## impdh1a Inosine-5'-monophosphate dehydrogenase in Danio rerio

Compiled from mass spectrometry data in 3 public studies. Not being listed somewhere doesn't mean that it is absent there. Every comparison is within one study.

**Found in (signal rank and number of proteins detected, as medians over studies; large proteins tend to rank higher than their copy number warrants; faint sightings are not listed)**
• embryo [no. 560 of 1500 (1 study)]
• eye [no. 1000 of 2700 (1 study)]
• PAC2 cells [no. 3300 of 6400 (1 study)]